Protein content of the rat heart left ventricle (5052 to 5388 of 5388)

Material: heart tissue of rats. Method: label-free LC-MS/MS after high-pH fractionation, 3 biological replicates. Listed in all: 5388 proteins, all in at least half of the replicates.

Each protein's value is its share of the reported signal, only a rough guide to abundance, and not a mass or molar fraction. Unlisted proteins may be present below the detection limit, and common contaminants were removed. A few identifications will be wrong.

molybdenum cofactor synthesis 1 (Mocs1): 1.1 ppm, seen in 2 of 3; synaptophysin (Syp): 1.1 ppm, seen in 2 of 3; dachshund family transcription factor 2 (Dach2): 1.1 ppm; Protein BUD31 homolog (Bud31): 1.1 ppm; triggering receptor expressed on myeloid cells-like 1 (Treml1): 1.1 ppm, seen in 2 of 3; GPN-loop GTPase 1 (Gpn1): 1.1 ppm; similar to hypothetical protein FLJ38663 (ENSRNOG00000050518): 1.1 ppm, seen in 2 of 3; cyclin-dependent kinase inhibitor 2C (p18, inhibits CDK4) (Cdkn2c): 1.1 ppm; N(alpha)-acetyltransferase 20, NatB catalytic subunit (Naa20): 1.1 ppm; C-type lectin domain family 16, member A (Clec16a): 1.1 ppm, seen in 2 of 3; tripartite motif-containing 16 (Trim16): 1.1 ppm.
EGF-containing fibulin-like extracellular matrix protein 2 (Efemp2): 1.1 ppm; N-6 adenine-specific DNA methyltransferase 1 (putative) (N6amt1): 1.1 ppm; pre-mRNA processing factor 39 (Prpf39): 1.1 ppm; fatty acid desaturase 6 (Fads6): 1.1 ppm, seen in 2 of 3; estrogen receptor binding site associated, antigen, 9 (Ebag9): 1.1 ppm; WD repeat domain 41 (Wdr41): 1.1 ppm, seen in 2 of 3; Sialidase-3 (Neu3): 1 ppm, seen in 2 of 3; RAB27A, member RAS oncogene family (Rab27a): 1 ppm, seen in 2 of 3; WD repeat and FYVE domain containing 1 (Wdfy1): 1 ppm; Ly6-C antigen (Ly6c): 1 ppm, seen in 2 of 3; two pore segment channel 1 (Tpcn1): 1 ppm, seen in 2 of 3.
5,3-nucleotidase, mitochondrial (Nt5m): 1 ppm, seen in 2 of 3; tumor suppressor candidate 3 (Tusc3): 1 ppm, seen in 2 of 3; thyroid hormone receptor interactor 6 (Trip6): 1 ppm, seen in 2 of 3; vaccinia related kinase 1 (Vrk1): 1 ppm, seen in 2 of 3; ribonuclease P/MRP 14 subunit (ENSRNOG00000047972): 1 ppm; calpain 5 (Capn5): 1 ppm, seen in 2 of 3; SMAD family member 2 (Smad2): 1 ppm, seen in 2 of 3; muskelin 1, intracellular mediator containing kelch motifs (Mkln1): 1 ppm, seen in 2 of 3; Soluble calcium-activated nucleotidase 1 (Cant1): 1 ppm; xylulokinase homolog (H. influenzae) (Xylb): 1 ppm; Amyloid-beta A4 precursor protein-binding family A member 3 (Apba3): 1 ppm.
hypothetical protein LOC691485 (LOC691485): 1 ppm, seen in 2 of 3; family with sequence similarity 171, member A1 (Fam171a1): 1 ppm, seen in 2 of 3; pleckstrin homology-like domain, family B, member 2 (Phldb2): 1 ppm; cullin 9 (Cul9): 1 ppm, seen in 2 of 3; nudix (nucleoside diphosphate linked moiety X)-type motif 7 (Nudt7): 1 ppm; integrator complex subunit 7 (Ints7): 1 ppm, seen in 2 of 3; mediator complex subunit 9 (Med9): 1 ppm; similar to cDNA sequence BC017158 (RGD1310127): 1 ppm, seen in 2 of 3; Pyroglutamyl-peptidase 1 (Pgpep1): 1 ppm, seen in 2 of 3; SAM and SH3 domain containing 1 (Sash1): 1 ppm, seen in 2 of 3; DAB2 interacting protein (Dab2ip): 1 ppm.
debranching RNA lariats 1 (Dbr1): 1 ppm, seen in 2 of 3; AN1-type zinc finger protein 2B (Zfand2b): 1 ppm, seen in 2 of 3; Numb-like protein (Numbl): 1 ppm, seen in 2 of 3; RNA polymerase I-specific transcription initiation factor RRN3-like (Rrn3): 1 ppm; lemur tyrosine kinase 2 (Lmtk2): 1 ppm, seen in 2 of 3; UHRF1 binding protein 1 (Uhrf1bp1): 1 ppm; AN1-type zinc finger protein 6 (Zfand6): 1 ppm, seen in 2 of 3; transmembrane protein 161A (Tmem161a): 1 ppm, seen in 2 of 3; EF-hand domain family, member D1 (Efhd1): 1 ppm; ribosomal protein L7-like 1 (Rpl7l1): 1 ppm; mortality factor 4 like 1 (Morf4l1), mRNA (Morf4l1): 0.98 ppm, seen in 2 of 3.
family with sequence similarity 91, member A1 (Fam91a1): 0.98 ppm, seen in 2 of 3; RAS (RAD and GEM)-like GTP-binding 1 (Rem1): 0.98 ppm; mitochondrial genome maintenance exonuclease 1 (Mgme1): 0.98 ppm; potassium channel tetramerization domain containing 10 (Kctd10): 0.98 ppm, seen in 2 of 3; signal transducer and activator of transcription 5A (Stat5a): 0.98 ppm, seen in 2 of 3; TAP binding protein-like (Tapbpl): 0.97 ppm, seen in 2 of 3; proteasome (prosome, macropain) assembly chaperone 2 (Psmg2): 0.97 ppm, seen in 2 of 3; peroxisomal biogenesis factor 10 (Pex10): 0.97 ppm, seen in 2 of 3; actin filament associated protein 1-like 1 (Afap1l1): 0.97 ppm, seen in 2 of 3; D-tyrosyl-tRNA deacylase 2 (Dtd2): 0.97 ppm, seen in 2 of 3; coiled-coil and C2 domain containing 1A (Cc2d1a): 0.97 ppm, seen in 2 of 3.
R3H domain containing 2 (R3hdm2): 0.97 ppm, seen in 2 of 3; Myeloid differentiation primary response protein MyD88 (Myd88): 0.97 ppm, seen in 2 of 3; SWI5 recombination repair homolog (yeast) (Swi5): 0.96 ppm, seen in 2 of 3; amidohydrolase domain containing 2 (Amdhd2): 0.96 ppm; castor zinc finger 1 (Casz1): 0.95 ppm, seen in 2 of 3; NCK adaptor protein 2 (Nck2): 0.95 ppm, seen in 2 of 3; Rho GTPase activating protein 29 (Arhgap29): 0.95 ppm, seen in 2 of 3; low density lipoprotein receptor adaptor protein 1 (Ldlrap1): 0.94 ppm, seen in 2 of 3; alpha tubulin acetyltransferase 1 (Atat1): 0.94 ppm; Bifunctional apoptosis regulator (Bfar): 0.93 ppm, seen in 2 of 3; WD repeat domain 59 (Wdr59): 0.93 ppm.
IMP2 inner mitochondrial membrane peptidase-like (S. cerevisiae) (Immp2l): 0.93 ppm, seen in 2 of 3; FK506 binding protein 11 (Fkbp11): 0.93 ppm, seen in 2 of 3; 72 kDa type IV collagenase (Mmp2): 0.93 ppm, seen in 2 of 3; Cd5 molecule-like (Cd5l): 0.92 ppm, seen in 2 of 3; leucine-rich repeats and calponin homology (CH) domain containing 4 (Lrch4): 0.92 ppm, seen in 2 of 3; Pancreatic progenitor cell differentiation and proliferation factor (Ppdpf): 0.92 ppm, seen in 2 of 3; solute carrier family 27 (fatty acid transporter), member 4 (Slc27a4): 0.91 ppm, seen in 2 of 3; peptidase inhibitor 16 (Pi16): 0.91 ppm, seen in 2 of 3; platelet glycoprotein V-like (Gp5): 0.91 ppm; Cd82 molecule (Cd82): 0.91 ppm, seen in 2 of 3; signal-induced proliferation-associated 1 (Sipa1): 0.91 ppm.
discoidin, CUB and LCCL domain containing 2 (Dcbld2): 0.91 ppm; integrin, alpha 3 (Itga3): 0.91 ppm, seen in 2 of 3; lectin, galactoside-binding, soluble, 8 (Lgals8): 0.9 ppm; MAD1 mitotic arrest deficient-like 1 (yeast) (Mad1l1): 0.9 ppm, seen in 2 of 3; Protein disulfide isomerase Creld2 (Creld2): 0.9 ppm, seen in 2 of 3; Synapsin-1 (Syn1): 0.9 ppm; TAF10 RNA polymerase II, TATA box binding protein (TBP)-associated factor (Taf10): 0.89 ppm, seen in 2 of 3; histone deacetylase 5 (Hdac5): 0.89 ppm, seen in 2 of 3; ankyrin repeat domain 44 (Ankrd44): 0.89 ppm, seen in 2 of 3; spectrin repeat containing, nuclear envelope family member 3 (Syne3): 0.89 ppm; glutathione S-transferase alpha 5 (Gsta5): 0.89 ppm, seen in 2 of 3.
F-box protein 4 (Fbxo4): 0.89 ppm, seen in 2 of 3; RELT-like 1 (Rell1): 0.89 ppm, seen in 2 of 3; phosphorylase kinase, alpha 2 (Phka2): 0.89 ppm; nuclear factor of kappa light polypeptide gene enhancer in B-cells inhibitor, beta (Nfkbib): 0.89 ppm, seen in 2 of 3; mesoderm induction early response 1, transcriptional regulator (Mier1): 0.89 ppm; DEAD (Asp-Glu-Ala-Asp) box polypeptide 28 (Ddx28): 0.88 ppm; polymerase (DNA directed), delta 2, accessory subunit (Pold2): 0.87 ppm, seen in 2 of 3; testis expressed 2 (Tex2): 0.87 ppm; spermatogenesis associated, serine-rich 2-like (Spats2l): 0.87 ppm, seen in 2 of 3; G patch domain and KOW motifs (Gpkow): 0.87 ppm, seen in 2 of 3; Harmonin-binding protein USHBP1 (Ushbp1): 0.87 ppm, seen in 2 of 3.
pyruvate dehydrogenase kinase, isozyme 3 (Pdk3): 0.87 ppm; F-box and WD repeat domain containing 11 (Fbxw11): 0.86 ppm, seen in 2 of 3; lymphocyte-specific protein 1 (Lsp1): 0.86 ppm, seen in 2 of 3; biogenesis of lysosomal organelles complex-1, subunit 4, cappuccino (Bloc1s4): 0.86 ppm, seen in 2 of 3; Rho guanine nucleotide exchange factor (GEF) 11 (Arhgef11): 0.86 ppm, seen in 2 of 3; CDC42 effector protein (Rho GTPase binding) 4 (Cdc42ep4): 0.86 ppm, seen in 2 of 3; zinc and ring finger 2 (Znrf1): 0.86 ppm; fucokinase (Fuk): 0.86 ppm; MORC family CW-type zinc finger 3 (Morc3): 0.86 ppm, seen in 2 of 3; ubiquitin specific peptidase 38 (Usp38): 0.85 ppm, seen in 2 of 3; transmembrane protein 259 (Tmem259): 0.85 ppm, seen in 2 of 3.
Outer kinetochore KNL1 complex subunit ZWINT (Zwint): 0.85 ppm, seen in 2 of 3; ELM2 and Myb/SANT-like domain containing 1 (Elmsan1): 0.85 ppm; Transmembrane protein 214 (Tmem214): 0.85 ppm, seen in 2 of 3; Rho GTPase activating protein 26 (Arhgap26): 0.84 ppm, seen in 2 of 3; mannosidase, alpha, class 1C, member 1 (Man1c1): 0.84 ppm, seen in 2 of 3; FK506 binding protein 14 (Fkbp14): 0.84 ppm, seen in 2 of 3; acyl-CoA synthetase long-chain family member 3 (Acsl3): 0.84 ppm, seen in 2 of 3; pre-mRNA processing factor 38A (Prpf38a): 0.84 ppm, seen in 2 of 3; SYF2 pre-mRNA-splicing factor (Syf2): 0.84 ppm, seen in 2 of 3; copine II (Cpne2): 0.83 ppm, seen in 2 of 3; probable rRNA-processing protein EBP2-like (Ebna1bp2): 0.83 ppm, seen in 2 of 3.
cerebral cavernous malformation 2 (Ccm2): 0.83 ppm, seen in 2 of 3; cyclin T1 (Ccnt1): 0.83 ppm, seen in 2 of 3; SEC11 homolog C (S. cerevisiae) (Sec11c): 0.83 ppm, seen in 2 of 3; LysM and putative peptidoglycan-binding domain-containing protein 3 (Lysmd3): 0.82 ppm, seen in 2 of 3; P2R1A-PPP2R2A-interacting phosphatase regulator 1 (Pabir1): 0.82 ppm, seen in 2 of 3; WW domain binding protein 4 (Wbp4): 0.82 ppm, seen in 2 of 3; Uncharacterized protein (Ndrg3): 0.82 ppm, seen in 2 of 3; zinc finger CCCH-type containing 11A (Zc3h11a): 0.82 ppm, seen in 2 of 3; similar to RIKEN cDNA 5830475I06 (RGD1311744): 0.82 ppm; polymerase (DNA-directed), epsilon 4, accessory subunit (Pole4): 0.81 ppm, seen in 2 of 3; HECT and RLD domain containing E3 ubiquitin protein ligase family member 1 (Herc1): 0.81 ppm.
calcium/calmodulin-dependent serine protein kinase (MAGUK family) (Cask): 0.81 ppm, seen in 2 of 3; Receptor-type tyrosine-protein phosphatase S (Ptprs): 0.81 ppm, seen in 2 of 3; ATP-sensitive inward rectifier potassium channel 14 (Kcnj14): 0.8 ppm, seen in 2 of 3; ATPase WRNIP1 (Wrnip1): 0.8 ppm; FIG4 homolog, SAC1 lipid phosphatase domain containing (S. cerevisiae) (Fig4): 0.8 ppm; vesicle-associated membrane protein 4 (Vamp4): 0.8 ppm, seen in 2 of 3; peroxisomal biogenesis factor 7 (Pex7): 0.79 ppm, seen in 2 of 3; peptidylprolyl isomerase G (Ppig): 0.79 ppm, seen in 2 of 3; thrombospondin 4 (Thbs4): 0.79 ppm, seen in 2 of 3; ATH1, acid trehalase-like 1 (yeast) (Pgghg): 0.79 ppm; Septin-10 (Septin10): 0.79 ppm, seen in 2 of 3.
myosin, light chain 12B, regulatory (Myl12b): 0.79 ppm, seen in 2 of 3; SLIT-ROBO Rho GTPase activating protein 2 (Srgap2): 0.79 ppm, seen in 2 of 3; argininosuccinate synthase 1 (Ass1): 0.78 ppm; store-operated calcium entry-associated regulatory factor (Saraf): 0.78 ppm, seen in 2 of 3; similar to RIKEN cDNA A430005L14 (RGD1304567): 0.78 ppm; RAB13, member RAS oncogene family (Rab13): 0.78 ppm, seen in 2 of 3; Eph receptor A4 (Epha4): 0.77 ppm, seen in 2 of 3; Neurogenic locus notch homolog protein 1 (Notch1): 0.77 ppm; angiopoietin-like 2 (Angptl2): 0.77 ppm, seen in 2 of 3; PX domain-containing protein kinase-like protein (Pxk): 0.77 ppm, seen in 2 of 3; centrin, EF-hand protein, 2 (Cetn2): 0.77 ppm, seen in 2 of 3.
SR-related CTD-associated factor 4 (Scaf4): 0.77 ppm, seen in 2 of 3; Eukaryotic elongation factor 2 kinase (Eef2k): 0.77 ppm; lymphocyte cytosolic protein 2 (Lcp2): 0.76 ppm, seen in 2 of 3; Uncharacterized protein (ENSRNOG00000050708): 0.76 ppm, seen in 2 of 3; ArfGAP with SH3 domain, ankyrin repeat and PH domain 1 (Asap1): 0.76 ppm; mitogen activated protein kinase kinase kinase kinase 2 (Map4k2): 0.76 ppm, seen in 2 of 3; Sideroflexin-5 (Sfxn5): 0.76 ppm, seen in 2 of 3; Tetraspanin-13 (Tspan13): 0.76 ppm, seen in 2 of 3; Nucleosome assembly protein 1-like 5 (Nap1l5): 0.74 ppm, seen in 2 of 3; Cd55 molecule (Cd55): 0.74 ppm, seen in 2 of 3; Tyrosine 3-monooxygenase (Th): 0.74 ppm, seen in 2 of 3.
kelch domain containing 7A (Klhdc7a): 0.74 ppm, seen in 2 of 3; nucleolar protein 9 (Nol9): 0.73 ppm, seen in 2 of 3; Alpha- and gamma-adaptin-binding protein p34 (Aagab): 0.73 ppm, seen in 2 of 3; OTU deubiquitinase, ubiquitin aldehyde binding 2 (Otub2): 0.73 ppm, seen in 2 of 3; protein phosphatase 4, regulatory subunit 1 (Ppp4r1): 0.72 ppm, seen in 2 of 3; family with sequence similarity 160, member A2 (Fam160a2): 0.72 ppm; Biogenesis of lysosome-related organelles complex 1 subunit 5 (Bloc1s5): 0.72 ppm, seen in 2 of 3; mitochondrial ribosome-associated GTPase 2 (Gtpbp5): 0.72 ppm, seen in 2 of 3; protein phosphatase 1, regulatory subunit 10 (Ppp1r10): 0.71 ppm; SR-related CTD-associated factor 1 (Scaf1): 0.71 ppm, seen in 2 of 3; polymerase (DNA directed), delta 1, catalytic subunit (Pold1): 0.7 ppm.
grancalcin (Gca): 0.7 ppm, seen in 2 of 3; Ubiquitin domain-containing protein 1 (Ubtd1): 0.69 ppm, seen in 2 of 3; Iron-responsive element-binding protein 2 (Ireb2): 0.69 ppm, seen in 2 of 3; WD repeat domain 33 (Wdr33): 0.68 ppm, seen in 2 of 3; Large neutral amino acids transporter small subunit 1 (Slc7a5): 0.68 ppm, seen in 2 of 3; protein phosphatase 1, regulatory subunit 18 (Ppp1r18): 0.68 ppm, seen in 2 of 3; gem (nuclear organelle) associated protein 5 (Gemin5): 0.68 ppm; procollagen lysine, 2-oxoglutarate 5-dioxygenase 2 (Plod2): 0.68 ppm, seen in 2 of 3; patatin-like phospholipase domain-containing protein 7-like (Pnpla7): 0.68 ppm, seen in 2 of 3; Rho GTPase activating protein 25 (Arhgap25): 0.68 ppm, seen in 2 of 3; Serine/arginine-rich splicing factor 9 (Srsf9): 0.68 ppm, seen in 2 of 3.
ankyrin repeat and SOCS box-containing 11 (Asb9): 0.68 ppm; adaptor-related protein complex 3, sigma 1 subunit (Ap3s1): 0.67 ppm, seen in 2 of 3; zinc finger, MIZ-type containing 1 (Zmiz1): 0.67 ppm, seen in 2 of 3; glucuronidase, beta (Gusb): 0.67 ppm, seen in 2 of 3; intercellular adhesion molecule 1 (Icam1): 0.67 ppm, seen in 2 of 3; WD repeat domain 47 (Wdr47): 0.67 ppm; Sphingosine 1-phosphate receptor 1 (S1pr1): 0.67 ppm, seen in 2 of 3; mutS homolog 2 (Msh2): 0.67 ppm, seen in 2 of 3; CTP synthase 2 (Ctps2): 0.66 ppm, seen in 2 of 3; SDE2 telomere maintenance homolog (S. pombe) (Sde2): 0.66 ppm, seen in 2 of 3; ankyrin repeat and zinc finger domain containing 1 (Ankzf1): 0.65 ppm.
chemokine (C-X3-C motif) ligand 1 (Cx3cl1): 0.65 ppm, seen in 2 of 3; Protein unc-119 homolog A (Unc119): 0.65 ppm, seen in 2 of 3; coiled-coil domain containing 28A (Ccdc28a): 0.65 ppm, seen in 2 of 3; Folliculin (Flcn): 0.64 ppm, seen in 2 of 3; arylsulfatase E (Arse): 0.64 ppm, seen in 2 of 3; sperm antigen with calponin homology and coiled-coil domains 1 (Specc1): 0.64 ppm, seen in 2 of 3; integrin, beta 4 (Itgb4): 0.63 ppm, seen in 2 of 3; stromal interaction molecule 2 (Stim2): 0.63 ppm, seen in 2 of 3; Ubiquitin-associated protein 1 (Ubap1): 0.63 ppm, seen in 2 of 3; bromodomain adjacent to zinc finger domain, 1B (Baz1b): 0.63 ppm, seen in 2 of 3; poly(A)-specific ribonuclease (Parn): 0.63 ppm, seen in 2 of 3.
Electron transfer flavoprotein beta subunit lysine methyltransferase (Etfbkmt): 0.63 ppm, seen in 2 of 3; apolipoprotein L 9a (Apol9a): 0.63 ppm, seen in 2 of 3; RNA-binding protein 42 (Rbm42): 0.62 ppm, seen in 2 of 3; transmembrane protein 168 (Tmem168): 0.62 ppm, seen in 2 of 3; calcium and integrin binding 1 (calmyrin) (Cib1): 0.62 ppm, seen in 2 of 3; GATS protein-like 2 (Gatsl2): 0.62 ppm, seen in 2 of 3; dishevelled segment polarity protein 3 (Dvl3): 0.61 ppm, seen in 2 of 3; phospholipase D family, member 4 (Pld4): 0.61 ppm, seen in 2 of 3; CREB binding protein (Crebbp): 0.61 ppm, seen in 2 of 3; spindlin 1 (Spin1): 0.61 ppm, seen in 2 of 3; similar to CG16812-PA (RGD1307554): 0.61 ppm.
PHD finger protein 2 (Phf2): 0.61 ppm, seen in 2 of 3; TGF-beta-activated kinase 1 and MAP3K7-binding protein 2 (Tab2): 0.61 ppm, seen in 2 of 3; similar to RIKEN cDNA 2610301B20 (MGC94199): 0.6 ppm; zinc finger, C2HC-type containing 1A (Zc2hc1a): 0.6 ppm, seen in 2 of 3; Protein HGH1 homolog (Hgh1): 0.6 ppm, seen in 2 of 3; integrin alpha FG-GAP repeat containing 2 (Itfg2): 0.6 ppm, seen in 2 of 3; formin binding protein 1-like (Fnbp1l): 0.6 ppm, seen in 2 of 3; Programmed cell death protein 2 (Pdcd2): 0.6 ppm, seen in 2 of 3; similar to complement component factor H (Cfhr3): 0.59 ppm, seen in 2 of 3; vascular cell adhesion molecule 1 (Vcam1): 0.59 ppm, seen in 2 of 3; AT hook containing transcription factor 1 (Ahctf1): 0.59 ppm, seen in 2 of 3.
MON1 secretory trafficking family member A (Mon1a): 0.58 ppm, seen in 2 of 3; Src homology 2 domain containing E (She): 0.58 ppm, seen in 2 of 3; aminoadipate aminotransferase (Aadat): 0.58 ppm, seen in 2 of 3; SH3 and PX domains 2A (Sh3pxd2a): 0.58 ppm, seen in 2 of 3; THO complex 5 (Thoc5): 0.58 ppm, seen in 2 of 3; NOP2 nucleolar protein (Nop2): 0.58 ppm, seen in 2 of 3; Rho GTPase activating protein 12 (Arhgap12): 0.57 ppm, seen in 2 of 3; chimerin 1 (Chn1): 0.57 ppm, seen in 2 of 3; fucosyltransferase 8 (alpha (1,6) fucosyltransferase) (Fut8): 0.57 ppm, seen in 2 of 3; eukaryotic translation initiation factor 4E nuclear import factor 1 (Eif4enif1): 0.57 ppm, seen in 2 of 3; CTD nuclear envelope phosphatase 1 regulatory subunit 1 (Cnep1r1): 0.57 ppm, seen in 2 of 3.
Pyridoxal phosphate phosphatase PHOSPHO2 (Phospho2): 0.57 ppm, seen in 2 of 3; secreted phosphoprotein 2 (Spp2): 0.56 ppm, seen in 2 of 3; thrombospondin 3 (Thbs3): 0.56 ppm, seen in 2 of 3; adaptor-related protein complex 4, sigma 1 subunit (Ap4s1): 0.56 ppm, seen in 2 of 3; N-acetyltransferase domain containing 1 (ENSRNOG00000050567): 0.55 ppm, seen in 2 of 3; G protein-coupled receptor kinase 6 (Grk6): 0.55 ppm, seen in 2 of 3; pleckstrin homology domain containing, family B (evectins) member 2 (Plekhb2): 0.54 ppm, seen in 2 of 3; Leucine repeat adapter protein 25 (Fam89b): 0.54 ppm, seen in 2 of 3; connector enhancer of kinase suppressor of Ras 1 (Cnksr1): 0.54 ppm, seen in 2 of 3; sphingosine-1-phosphate phosphatase 1 (Sgpp1): 0.54 ppm, seen in 2 of 3; tetratricopeptide repeat domain 27 (Ttc27): 0.54 ppm.
GPI-anchor transamidase component PIGU (Pigu): 0.54 ppm; insulin receptor substrate 1 (Irs1): 0.53 ppm, seen in 2 of 3; Bifunctional UDP-N-acetylglucosamine 2-epimerase/N-acetylmannosamine kinase (Gne): 0.52 ppm, seen in 2 of 3; Acyl-CoA 6-desaturase (Fads2): 0.52 ppm, seen in 2 of 3; Cd276 molecule (Cd276): 0.52 ppm, seen in 2 of 3; recombination signal binding protein for immunoglobulin kappa J region (Rbpj): 0.52 ppm, seen in 2 of 3; papillary renal cell carcinoma (translocation-associated) (Prcc): 0.52 ppm, seen in 2 of 3; ring finger protein 170 (Rnf170): 0.52 ppm, seen in 2 of 3; TNFAIP3 interacting protein 1 (Tnip1): 0.51 ppm, seen in 2 of 3; serpin peptidase inhibitor, clade B (ovalbumin), member 10 (Serpinb10): 0.51 ppm, seen in 2 of 3; EGF-like, fibronectin type III and laminin G domains (Egflam): 0.51 ppm, seen in 2 of 3.
1-acylglycerol-3-phosphate O-acyltransferase 6 (Gpat4): 0.51 ppm, seen in 2 of 3; integrin beta 1 binding protein 1 (Itgb1bp1): 0.5 ppm, seen in 2 of 3; SH2 domain containing 3C (Sh2d3c): 0.5 ppm, seen in 2 of 3; platelet-activating factor acetylhydrolase 2 (Pafah2): 0.5 ppm, seen in 2 of 3; Y box binding protein 2 (Ybx2): 0.5 ppm, seen in 2 of 3; exosome component 3 (Exosc3): 0.5 ppm, seen in 2 of 3; neurofilament, medium polypeptide (Nefm): 0.49 ppm; heart development protein with EGF-like domains 1 (Heg1): 0.49 ppm, seen in 2 of 3; exosome component 8 (Exosc8): 0.49 ppm, seen in 2 of 3; transmembrane protein 88 (Tmem88): 0.48 ppm, seen in 2 of 3; exocyst complex component 3-like 4 (Exoc3l4): 0.48 ppm, seen in 2 of 3.
ceramide synthase 5 (Cers5): 0.48 ppm, seen in 2 of 3; cytochrome P450, family 2, subfamily t, polypeptide 1 (Cyp2t1): 0.48 ppm, seen in 2 of 3; activating transcription factor 7 interacting protein (Atf7ip): 0.47 ppm, seen in 2 of 3; WD repeat domain 45 (Wdr45): 0.47 ppm, seen in 2 of 3; sideroflexin 4 (Sfxn4): 0.47 ppm, seen in 2 of 3; Neurofilament light polypeptide (Nefl): 0.47 ppm, seen in 2 of 3; ligand of numb-protein X 2 (Lnx2): 0.46 ppm, seen in 2 of 3; eukaryotic translation initiation factor 5A2 (Eif5a2): 0.46 ppm, seen in 2 of 3; colony stimulating factor 1 receptor (Csf1r): 0.46 ppm, seen in 2 of 3; NK2 homeobox 5 (Nkx2-5): 0.46 ppm, seen in 2 of 3; peptidylprolyl isomerase (cyclophilin)-like 4 (Ppil4): 0.45 ppm, seen in 2 of 3.
Monocyte differentiation antigen CD14 (Cd14): 0.45 ppm, seen in 2 of 3; Sodium-coupled neutral amino acid symporter 1 (Slc38a1): 0.44 ppm, seen in 2 of 3; lysine (K)-specific demethylase 3B (Kdm3b): 0.44 ppm, seen in 2 of 3; phosphoprotein membrane anchor with glycosphingolipid microdomains 1 (Cbp): 0.44 ppm, seen in 2 of 3; zinc finger, SWIM-type containing 8 (Zswim8): 0.44 ppm, seen in 2 of 3; Rho GTPase activating protein 35 (ENSRNOG00000028664): 0.44 ppm, seen in 2 of 3; ADP-ribosylation factor-like protein 2-binding protein (Arl2bp): 0.43 ppm, seen in 2 of 3; centrosomal protein 68 (Cep68): 0.42 ppm, seen in 2 of 3; Lanosterol 14-alpha demethylase (Cyp51a1): 0.42 ppm, seen in 2 of 3; synaptosomal-associated protein 91 (Snap91): 0.42 ppm, seen in 2 of 3; Ras-like without CAAX 1 (Rit1): 0.41 ppm, seen in 2 of 3.
similar to CCAAT displacement protein isoform b (LOC681658): 0.41 ppm, seen in 2 of 3; Calcium homeostasis modulator protein 2 (Calhm2): 0.41 ppm, seen in 2 of 3; PDZ domain containing 11 (Pdzd11): 0.4 ppm, seen in 2 of 3; zinc finger and BTB domain containing 7a (Zbtb7a): 0.4 ppm, seen in 2 of 3; O-6-methylguanine-DNA methyltransferase (Mgmt): 0.39 ppm, seen in 2 of 3; twisted gastrulation protein homolog 1-like (Twsg1): 0.38 ppm, seen in 2 of 3; cancer susceptibility candidate 3 (Casc3): 0.38 ppm, seen in 2 of 3; G patch domain containing 11 (Gpatch11): 0.37 ppm, seen in 2 of 3; similar to RIKEN cDNA C430008C19 (RGD1307947): 0.35 ppm, seen in 2 of 3; phospholipase A2, group IVA (cytosolic, calcium-dependent) (Pla2g4a): 0.35 ppm, seen in 2 of 3; Src homology 2 domain containing adaptor protein B (Shb): 0.35 ppm, seen in 2 of 3.
retinoid X receptor beta (Rxrb): 0.35 ppm, seen in 2 of 3; Polyunsaturated fatty acid lipoxygenase ALOX12 (Alox12): 0.34 ppm, seen in 2 of 3; forkhead box J2 (Foxj2): 0.34 ppm; replication termination factor 2 domain containing 1 (Rtfdc1): 0.34 ppm, seen in 2 of 3; general transcription factor IIE, polypeptide 2, beta (Gtf2e2): 0.33 ppm, seen in 2 of 3; mRNA turnover 4 homolog (S. cerevisiae) (Mrto4): 0.32 ppm, seen in 2 of 3; growth arrest specific 7 (Gas7): 0.3 ppm, seen in 2 of 3; multimerin 1 (Mmrn1): 0.3 ppm, seen in 2 of 3; Uncharacterized protein (Glurr): 0.29 ppm, seen in 2 of 3; ATP-binding cassette sub-family C member 8 (Abcc8): 0.29 ppm, seen in 2 of 3; syntaxin binding protein 2 (Stxbp2): 0.28 ppm, seen in 2 of 3.
Squalene synthase (Fdft1): 0.27 ppm, seen in 2 of 3; Synaptic vesicle glycoprotein 2C (Sv2c): 0.26 ppm, seen in 2 of 3; YTH domain containing 1 (Ythdc1): 0.24 ppm, seen in 2 of 3; NGFI-A-binding protein 1 (Nab1): 0.24 ppm, seen in 2 of 3; CREB regulated transcription coactivator 2 (Crtc2): 0.23 ppm, seen in 2 of 3; ras homolog family member Q (Rhoq): 0.22 ppm, seen in 2 of 3; ADAM metallopeptidase domain 19 (Adam19): 0.19 ppm, seen in 2 of 3.